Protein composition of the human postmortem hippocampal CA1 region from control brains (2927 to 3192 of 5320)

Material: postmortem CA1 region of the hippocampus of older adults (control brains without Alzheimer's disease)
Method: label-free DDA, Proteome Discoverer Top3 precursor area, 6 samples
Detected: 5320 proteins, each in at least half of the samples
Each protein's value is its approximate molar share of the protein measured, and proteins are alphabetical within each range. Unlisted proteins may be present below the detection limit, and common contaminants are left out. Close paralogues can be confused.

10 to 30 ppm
ATP-dependent translocase ABCB1 (ABCB1); Actin-binding LIM protein 3 (ABLIM3); Short-chain specific acyl-CoA dehydrogenase, mitochondrial (ACADS); Acetyl-coenzyme A synthetase, cytoplasmic (ACSS2); Beta-centractin (ACTR1B); Disintegrin and metalloproteinase domain-containing protein 11 (ADAM11); Delta-1-pyrroline-5-carboxylate synthase (ALDH18A1); Ankyrin repeat domain-containing protein 13D (ANKRD13D); AP-1 complex subunit gamma-1 (AP1G1); AP-1 complex subunit sigma-1A (AP1S1); Apolipoprotein A-IV (APOA4); DCC-interacting protein 13-beta (APPL2); Rho GTPase-activating protein 5 (ARHGAP5); Rho guanine nucleotide exchange factor 9 (ARHGEF9); Armadillo repeat-containing protein 6 (ARMC6); Actin-related protein 2/3 complex subunit 5 (ARPC5); Arylsulfatase A (ARSA); Arf-GAP with SH3 domain, ANK repeat and PH domain-containing protein 1 (ASAP1); Argininosuccinate lyase (ASL); Tether containing UBX domain for GLUT4 (ASPSCR1); Atlastin-3 (ATL3); ATP synthase mitochondrial F1 complex assembly factor 2 (ATPAF2); Small ribosomal subunit protein mS38 (AURKAIP1); Galactosylgalactosylxylosylprotein 3-beta-glucuronosyltransferase 3 (B3GAT3); Apoptosis regulator BAX (BAX); Bcl-2-like protein 13 (BCL2L13); Butyrophilin subfamily 2 member A1 (BTN2A1); eIF5-mimic protein 1 (BZW2).
C2 calcium-dependent domain-containing protein 4C (C2CD4C); Voltage-dependent L-type calcium channel subunit beta-3 (CACNB3); Multifunctional protein CAD (CAD); Core-binding factor subunit beta (CBFB); E3 ubiquitin-protein ligase CBL (CBL); 3-oxoacyl-[acyl-carrier-protein] reductase (CBR4); Mitochondrial potassium channel (CCDC51); Vacuolar fusion protein CCZ1 homolog B (CCZ1B); Monocyte differentiation antigen CD14 (CD14); Serine/threonine-protein kinase MRCK alpha (CDC42BPA); Cell division cycle 5-like protein (CDC5L); Cadherin-10 (CDH10); Protein CDV3 homolog (CDV3); Cell surface hyaluronidase CEMIP2 (CEMIP2); Cytosolic iron-sulfur assembly component 2B (CIAO2B); H(+)/Cl(-) exchange transporter 4 (CLCN4); Connector enhancer of kinase suppressor of ras 2 (CNKSR2); Conserved oligomeric Golgi complex subunit 2 (COG2); Collagen alpha-1(XIV) chain (COL14A1); COMM domain-containing protein 2 (COMMD2); COMM domain-containing protein 5 (COMMD5); Atypical kinase COQ8A, mitochondrial (COQ8A); Cleavage and polyadenylation specificity factor subunit 6 (CPSF6); Casein kinase I isoform alpha (CSNK1A1); Catenin alpha-3 (CTNNA3); DAZ-associated protein 1 (DAZAP1); Serine/threonine-protein kinase DCLK1 (DCLK1); Serine/threonine-protein kinase DCLK2 (DCLK2).
Dynactin subunit 5 (DCTN5); DCN1-like protein 1 (DCUN1D1); Phospholipase DDHD1 (DDHD1); Triacylglycerol hydrolase DDHD2 (DDHD2); ATP-dependent RNA helicase DDX42 (DDX42); DENN domain-containing protein 1A (DENND1A); DNA fragmentation factor subunit alpha (DFFA); Diacylglycerol kinase epsilon (DGKE); ATP synthase subunit s, mitochondrial (DMAC2L); DnaJ homolog subfamily B member 12 (DNAJB12); Dedicator of cytokinesis protein 1 (DOCK1); Enhancer of mRNA-decapping protein 4 (EDC4); Etoposide-induced protein 2.4 homolog (EI24); Eukaryotic translation initiation factor 1A, X-chromosomal (EIF1AX); Translation initiation factor eIF2B subunit alpha (EIF2B1); Translation initiation factor eIF2B subunit delta (EIF2B4); Eukaryotic translation initiation factor 6 (EIF6); Endoplasmic reticulum membrane protein complex subunit 7 (EMC7); ER membrane protein complex subunit 8 (EMC8); Nuclease EXOG, mitochondrial (EXOG); Prothrombin (F2); Actin-associated protein FAM107A (FAM107A); Protein FAM114A2 (FAM114A2); Soluble lamin-associated protein of 75 kDa (FAM169A); Protein FAM210A (FAM210A); F-box only protein 21 (FBXO21); F-box only protein 22 (FBXO22); F-BAR domain only protein 1 (FCHO1).
FHF complex subunit HOOK interacting protein 2A (FHIP2A); Polyphosphoinositide phosphatase (FIG4); FK506-binding protein 15 (FKBP15); Protein furry homolog (FRY); Gamma-aminobutyric acid receptor-associated protein (GABARAP); Gamma-aminobutyric acid receptor-associated protein-like 2 (GABARAPL2); Gamma-aminobutyric acid receptor subunit beta-1 (GABRB1); UDP-glucose 4-epimerase (GALE); Gigaxonin (GAN); Vitamin D-binding protein (GC); FAD-linked sulfhydryl oxidase ALR (GFER); Glutamine--fructose-6-phosphate aminotransferase [isomerizing] 1 (GFPT1); Glutathione hydrolase 1 proenzyme (GGT1); Glutamate receptor ionotropic, NMDA 2A (GRIN2A); Metabotropic glutamate receptor 7 (GRM7); Gasdermin-E (GSDME); Histone H2B type 1-K (H2BC12); Hydroxyacylglutathione hydrolase-like protein (HAGHL); Potassium/sodium hyperpolarization-activated cyclic nucleotide-gated channel 1 (HCN1); 5'-deoxynucleotidase HDDC2 (HDDC2); Probable E3 ubiquitin-protein ligase HERC1 (HERC1); Heterogeneous nuclear ribonucleoprotein A0 (HNRNPA0); Heterogeneous nuclear ribonucleoprotein D0 (HNRNPD); Homeodomain-only protein (HOPX); HCLS1-binding protein 3 (HS1BP3); Heat shock protein beta-6 (HSPB6); Putative hydroxypyruvate isomerase (HYI); Islet cell autoantigen 1-like protein (ICA1L).
Intercellular adhesion molecule 1 (ICAM1); Antiviral innate immune response effector IFIT1 (IFIT1); Immunoglobulin kappa variable 2-30 (IGKV2-30); Immunoglobulin kappa variable 3-20 (IGKV3-20); Inositol 1,4,5-triphosphate receptor associated 1 (IRAG1); Inositol-3-phosphate synthase 1 (ISYNA1); Protein jagunal homolog 1 (JAGN1); Junctophilin-1 (JPH1); Junctophilin-4 (JPH4); Kazrin (KAZN); Voltage-gated potassium channel subunit beta-1 (KCNAB1); Importin subunit alpha-5 (KPNA1); Kinase suppressor of Ras 2 (KSR2); L-2-hydroxyglutarate dehydrogenase, mitochondrial (L2HGDH); LEM domain-containing protein 2 (LEMD2); LIM domain kinase 1 (LIMK1); LIM and senescent cell antigen-like-containing domain protein 1 (LIMS1); Protein lin-7 homolog B (LIN7B); Lysophosphatidic acid receptor 1 (LPAR1); Leucine-rich alpha-2-glycoprotein (LRG1); U6 snRNA-associated Sm-like protein LSm4 (LSM4); Leucine zipper protein 1 (LUZP1); Tyrosine-protein kinase Lyn (LYN); Leucine zipper putative tumor suppressor 1 (LZTS1); Leucine zipper putative tumor suppressor 3 (LZTS3); Dual specificity mitogen-activated protein kinase kinase 6 (MAP2K6); Mitogen-activated protein kinase kinase kinase 7 (MAP3K7); Microtubule-associated protein 4 (MAP4).
MAP/microtubule affinity-regulating kinase 4 (MARK4); Midkine (MDK); Magnesium-dependent phosphatase 1 (MDP1); eEF1A lysine and N-terminal methyltransferase (METTL13); Transport and Golgi organization protein 1 homolog (MIA3); Protein MIX23 (MIX23); MOB kinase activator 3A (MOB3A); Large ribosomal subunit protein mL37 (MRPL37); Small ribosomal subunit protein mS40 (MRPS18B); Small ribosomal subunit protein mS27 (MRPS27); Small ribosomal subunit protein bS1m (MRPS28); Small ribosomal subunit protein uS9m (MRPS9); NADH dehydrogenase [ubiquinone] 1 alpha subcomplex assembly factor 3 (NDUFAF3); Arginine-hydroxylase NDUFAF5, mitochondrial (NDUFAF5); Nectin-2 (NECTIN2); Serine/threonine-protein kinase Nek9 (NEK9); Protein NipSnap homolog 3B (NIPSNAP3B); NmrA-like family domain-containing protein 1 (NMRAL1); Nucleolar and coiled-body phosphoprotein 1 (NOLC1); GTPase NRas (NRAS); Nuclear receptor-binding protein (NRBP1); NSFL1 cofactor p47 (NSFL1C); 5'-nucleotidase (NT5E); Cancer-related nucleoside-triphosphatase (NTPCR); Tudor-interacting repair regulator protein (NUDT16L1); Opioid growth factor receptor-like protein 1 (OGFRL1); Protein OSCP1 (OSCP1); Serine/threonine-protein kinase OSR1 (OXSR1).
Polyadenylate-binding protein 2 (PABPN1); PALM2-AKAP2 fusion protein (PALM2AKAP2); Protocadherin-19 (PCDH19); Choline-phosphate cytidylyltransferase A (PCYT1A); 3',5'-cyclic-AMP phosphodiesterase 4B (PDE4B); PDZ and LIM domain protein 4 (PDLIM4); Pyruvate dehydrogenase phosphatase regulatory subunit, mitochondrial (PDPR); Geranylgeranyl transferase type-1 subunit beta (PGGT1B); Phosphatase and actin regulator 2 (PHACTR2); PHD finger-like domain-containing protein 5A (PHF5A); Phosphatidylserine decarboxylase proenzyme, mitochondrial (PISD); Membrane-associated phosphatidylinositol transfer protein 2 (PITPNM2); Pleckstrin homology domain-containing family A member 5 (PLEKHA5); Pleckstrin homology domain-containing family O member 2 (PLEKHO2); Phospholipid transfer protein (PLTP); Liprin-alpha-2 (PPFIA2); Protein phosphatase 1 regulatory subunit 14C (PPP1R14C); Protein phosphatase 1 regulatory subunit 16A (PPP1R16A); Protein phosphatase 1 regulatory subunit 1A (PPP1R1A); 5'-AMP-activated protein kinase catalytic subunit alpha-2 (PRKAA2); Protein PRRC2C (PRRC2C); Proteasome activator complex subunit 3 (PSME3); Tyrosine-protein phosphatase non-receptor type 5 (PTPN5); PX domain-containing protein kinase-like protein (PXK); Ras-related protein Rab-27B (RAB27B); Ras-related protein Rab-3A (RAB3A); Ras-related protein Rab-3D (RAB3D); Ras-related protein Rab-9A (RAB9A).
RNA-binding protein 39 (RBM39); Receptor expression-enhancing protein 6 (REEP6); Raftlin-2 (RFTN2); Regulator of G-protein signaling 12 (RGS12); Regulating synaptic membrane exocytosis protein 1 (RIMS1); Required for meiotic nuclear division protein 1 homolog (RMND1); RING finger protein 11 (RNF11); RING finger protein 214 (RNF214); RNA-binding protein RO60 (RO60); Rho-associated protein kinase 1 (ROCK1); Replication protein A 70 kDa DNA-binding subunit (RPA1); Large ribosomal subunit protein eL39 (RPL39); Ribosome-binding protein 1 (RRBP1); Arginine/serine-rich coiled-coil protein 2 (RSRC2); Ras suppressor protein 1 (RSU1); Histone deacetylase complex subunit SAP18 (SAP18); Nucleoporin SEH1 (SEH1L); Thioredoxin reductase-like selenoprotein T (SELENOT); Pigment epithelium-derived factor (SERPINF1); Histone-lysine N-methyltransferase SETD7 (SETD7); Splicing factor 3A subunit 1 (SF3A1); Shiftless antiviral inhibitor of ribosomal frameshifting protein (SHFL); Sialate O-acetylesterase (SIAE); Sodium-dependent phosphate transporter 2 (SLC20A2); Mitochondrial S-adenosylmethionine carrier protein (SLC25A26); Sodium-coupled neutral amino acid transporter 3 (SLC38A3); Zinc transporter ZIP12 (SLC39A12); Sodium/hydrogen exchanger 7 (SLC9A7).
Protein-lysine N-trimethyltransferase SMYD5 (SMYD5); Small nuclear ribonucleoprotein-associated protein N (SNRPN); Sorting nexin-18 (SNX18); Sorting nexin-9 (SNX9); SPARC (SPARC); Protein spire homolog 1 (SPIRE1); Testican-3 (SPOCK3); Serine/arginine-rich splicing factor 5 (SRSF5); Somatostatin receptor type 2 (SSTR2); STARD3 N-terminal-like protein (STARD3NL); Serine/threonine-protein kinase 24 (STK24); Protein SGT1 homolog (SUGT1); Inactive C-alpha-formylglycine-generating enzyme 2 (SUMF2); Transforming acidic coiled-coil-containing protein 1 (TACC1); Protein TANC1 (TANC1); Transport and Golgi organization protein 2 homolog (TANGO2); Tubulin-specific chaperone E (TBCE); Telomeric repeat-binding factor 2-interacting protein 1 (TERF2IP); Transmembrane 9 superfamily member 4 (TM9SF4); Tomoregulin-1 (TMEFF1); Transmembrane protein 132A (TMEM132A); Transportin-3 (TNPO3); Torsin-1A-interacting protein 1 (TOR1AIP1); Apoptosis-stimulating of p53 protein 2 (TP53BP2); E3 ubiquitin-protein ligase TRIM32 (TRIM32); Transient receptor potential cation channel subfamily V member 2 (TRPV2); TSC22 domain family protein 4 (TSC22D4); Tumor suppressor candidate 2 (TUSC2).
Ubiquitin-associated and SH3 domain-containing protein B (UBASH3B); NEDD8-conjugating enzyme UBE2F (UBE2F); Ubiquitin-protein ligase E3C (UBE3C); Ubiquilin-2 (UBQLN2); Uridine-cytidine kinase-like 1 (UCKL1); Regulator of nonsense transcripts 3B (UPF3B); Ubiquitin carboxyl-terminal hydrolase 10 (USP10); Vezatin (VEZT); Vacuolar protein sorting-associated protein 4B (VPS4B); WASH complex subunit 4 (WASHC4); WD repeat-containing protein 11 (WDR11); WD repeat-containing protein 13 (WDR13); WD repeat-containing protein 81 (WDR81); X-ray repair cross-complementing protein 5 (XRCC5).